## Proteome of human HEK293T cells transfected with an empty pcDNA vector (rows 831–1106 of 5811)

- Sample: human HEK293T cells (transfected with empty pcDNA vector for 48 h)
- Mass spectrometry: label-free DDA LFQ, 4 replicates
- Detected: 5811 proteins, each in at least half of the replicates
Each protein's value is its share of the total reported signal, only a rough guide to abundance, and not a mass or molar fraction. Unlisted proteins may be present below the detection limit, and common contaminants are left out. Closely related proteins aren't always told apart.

CNBP: 250 ppm; BCAS2: 250 ppm; GLS: 250 ppm; NOC3L: 250 ppm; OGDH: 250 ppm; HP1BP3: 250 ppm; SNRPN/SNRPB: 250 ppm; NUP210: 250 ppm; CLIC1: 250 ppm; DNAJA3: 250 ppm; HINT1: 250 ppm; CPSF6: 250 ppm; POLR2B: 250 ppm; DNAJC7: 250 ppm; SRP14: 250 ppm; SUCLA2: 250 ppm; PDS5A: 250 ppm; MYL12A/MYL12B/MYL9: 250 ppm; TPM3: 250 ppm; NDUFA10: 250 ppm; UTRN: 250 ppm; SYMPK: 250 ppm; SRPRA: 250 ppm; PBRM1: 250 ppm; MRPL37: 250 ppm; UQCRB: 240 ppm; HMGN5: 240 ppm; NDUFB10: 240 ppm.
TMED10: 240 ppm; NSF: 240 ppm; LUC7L2: 240 ppm; DHX16: 240 ppm; ABHD10: 240 ppm; TAF15: 240 ppm; POR: 240 ppm; PDCD5: 240 ppm; MRPS27: 240 ppm; CCDC124: 240 ppm; FLNC: 240 ppm; CPNE3: 240 ppm; ACAD9: 240 ppm; HMOX2: 240 ppm; MRPS7: 240 ppm; DDX50: 240 ppm; SLC25A1: 240 ppm; NIPSNAP1: 240 ppm; LARP1: 240 ppm; NOL11: 240 ppm; RPS24: 240 ppm; TBCA: 240 ppm; TTLL12: 240 ppm; CDK1: 240 ppm; PNP: 230 ppm; H3C15: 230 ppm; LUC7L3: 230 ppm; GOT1: 230 ppm.
UBA2: 230 ppm; PSAP: 230 ppm; TMPO: 230 ppm; RPS26/RPS26P11: 230 ppm; TOR1AIP1: 230 ppm; EPB41: 230 ppm; LIMA1: 230 ppm; SART1: 230 ppm; ATAD3B: 230 ppm; CLIP1: 230 ppm; RAB1B/RAB1C: 230 ppm; ENAH: 230 ppm; ATAD3A: 230 ppm; AP2B1: 230 ppm; NAP1L4: 230 ppm; DNTTIP2: 230 ppm; MRPS31: 230 ppm; CSNK2B: 230 ppm; MSN: 230 ppm; NCOA5: 230 ppm; ATXN2L: 230 ppm; PDLIM1: 230 ppm; RAD23B: 230 ppm; YARS2: 230 ppm; EEA1: 230 ppm; ANP32B: 230 ppm; SEC22B: 230 ppm; TMEM33: 230 ppm.
SCRIB: 230 ppm; TMED9: 230 ppm; RPF2: 230 ppm; PSMD13: 230 ppm; SAP18: 220 ppm; PABPC4: 220 ppm; HDAC2: 220 ppm; UBE2I: 220 ppm; LMAN2: 220 ppm; IPO7: 220 ppm; GLG1: 220 ppm; TARS2: 220 ppm; WDR1: 220 ppm; MPHOSPH10: 220 ppm; ADNP: 220 ppm; ATP6V1B2: 220 ppm; DHCR7: 220 ppm; SEPTIN7: 220 ppm; UHRF1: 220 ppm; CHERP: 220 ppm; ITGB1: 220 ppm; CPT2: 220 ppm; NUP62: 220 ppm; AKAP1: 220 ppm; TPX2: 220 ppm; FAM162A: 220 ppm; SNRPC: 220 ppm; RAB5C: 220 ppm.
HIBADH: 220 ppm; RPS27A/UBB/UBC: 220 ppm; COLGALT1: 220 ppm; TP53BP1: 220 ppm; DDT/DDTL: 220 ppm; SMARCA4: 220 ppm; SRP68: 220 ppm; EIF5: 220 ppm; FHL1: 220 ppm; SEC13: 220 ppm; UTP15: 220 ppm; KCTD12: 220 ppm; HUWE1: 220 ppm; PRPF4: 220 ppm; SUMO1: 220 ppm; SAFB2: 220 ppm; CTPS1: 210 ppm; ATP5F1D: 210 ppm; PRMT5: 210 ppm; BMS1: 210 ppm; GRWD1: 210 ppm; APRT: 210 ppm; IDH3G: 210 ppm; DCTN1: 210 ppm; COMT: 210 ppm; ARID1A: 210 ppm; EIF3H: 210 ppm; RPS23: 210 ppm.
P3H1: 210 ppm; MRPL13: 210 ppm; NCBP1: 210 ppm; COPG1: 210 ppm; MYL6: 210 ppm; PWP2: 210 ppm; PSMD6: 210 ppm; GLDC: 210 ppm; GNL2: 210 ppm; GSTK1: 210 ppm; ACOT1/ACOT2: 210 ppm; FARSA: 210 ppm; LARS2: 210 ppm; SSR1: 210 ppm; TXNDC12: 210 ppm; GPD2: 210 ppm; UQCRH/UQCRHL: 210 ppm; AARS2: 210 ppm; VPS35: 210 ppm; SUMO2: 210 ppm; SUGP2: 210 ppm; ATP5PF: 200 ppm; CUL4B: 200 ppm; USP39: 200 ppm; THOC2: 200 ppm; NCLN: 200 ppm; PRPF3: 200 ppm; SEC61B: 200 ppm.
NOL6: 200 ppm; UBE2N/UBE2NL: 200 ppm; MRPS9: 200 ppm; RBM34: 200 ppm; CELF1: 200 ppm; GTF3C1: 200 ppm; MRPL39: 200 ppm; NARS1: 200 ppm; SNRPF: 200 ppm; CRYZ: 200 ppm; ZMPSTE24: 200 ppm; MRPS35: 200 ppm; NUCB2: 200 ppm; SCAMP3: 200 ppm; DDX24: 200 ppm; SRP54: 200 ppm; HK2: 200 ppm; SACM1L: 200 ppm; MACROH2A2: 200 ppm; CBR1: 200 ppm; PSMA4: 200 ppm; PSMA3: 200 ppm; CDV3: 200 ppm; ETF1: 200 ppm; NAXE: 200 ppm; YME1L1: 200 ppm; VRK1: 200 ppm; TPT1: 200 ppm.
LAS1L: 200 ppm; WDR3: 200 ppm; RBM3: 200 ppm; SRP9: 200 ppm; DDX39A: 200 ppm; BCCIP: 200 ppm; STAG2: 200 ppm; NUCB1: 190 ppm; ZC3H15: 190 ppm; NUP107: 190 ppm; GALNT2: 190 ppm; JPT1: 190 ppm; TOR1AIP2: 190 ppm; PSME3: 190 ppm; ASNS: 190 ppm; KRI1: 190 ppm; MIX23: 190 ppm; PUM3: 190 ppm; NDUFA4: 190 ppm; AP2A1: 190 ppm; ABCD3: 190 ppm; FXR1: 190 ppm; ESYT2: 190 ppm; VAT1: 190 ppm; ATP5MG: 190 ppm; MRPL45: 190 ppm; STUB1: 190 ppm; KRR1: 190 ppm.
MPST: 190 ppm; ELOB: 190 ppm; STMN1: 190 ppm; NOC2L: 190 ppm; MESD: 190 ppm; MTX2: 190 ppm; NPM3: 190 ppm; NDUFAF2: 190 ppm; XPO5: 190 ppm; ATP5IF1: 190 ppm; GPATCH4: 190 ppm; LAMP2: 190 ppm; WARS1: 190 ppm; GSR: 180 ppm; AP2M1: 180 ppm; BRD2: 180 ppm; AP1B1: 180 ppm; AHCTF1: 180 ppm; WDR18: 180 ppm; CBS: 180 ppm; SPTLC1: 180 ppm; USP5: 180 ppm; NOP16: 180 ppm; MRPS2: 180 ppm; RPS29: 180 ppm; DDX42: 180 ppm; NDUFV2: 180 ppm; RAD21: 180 ppm.
MRPS18B: 180 ppm; CAT: 180 ppm; RHOA: 180 ppm; SUPV3L1: 180 ppm; SLTM: 180 ppm; PDHX: 180 ppm; NOC4L: 180 ppm; MRPS34: 180 ppm; MRPL9: 180 ppm; LRRC47: 180 ppm; RSU1: 180 ppm; ADD1: 180 ppm; MSH2: 180 ppm; MSH6: 180 ppm; WBP11: 180 ppm; MOGS: 180 ppm; GCSH: 180 ppm; DCTPP1: 180 ppm; DCTN2: 180 ppm; MRPL1: 180 ppm; GNAS: 180 ppm; MCTS1: 180 ppm; OXCT1: 180 ppm; DUT: 180 ppm.